## Hordeum vulgare A0A287HNX4 – PCI domain-containing protein

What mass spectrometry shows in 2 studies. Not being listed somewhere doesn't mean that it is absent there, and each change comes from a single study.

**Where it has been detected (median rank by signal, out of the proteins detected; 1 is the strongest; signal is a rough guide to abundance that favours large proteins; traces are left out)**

- root	#1200 of 1900 (1 study)
- shoot	#1200 of 1800 (1 study)
- root tip	#2500 of 3900 (1 study)

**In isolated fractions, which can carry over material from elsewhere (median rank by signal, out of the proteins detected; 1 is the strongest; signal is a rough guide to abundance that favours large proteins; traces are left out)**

- root tip, chromosome-depleted fraction	#1000 of 4200 (1 study)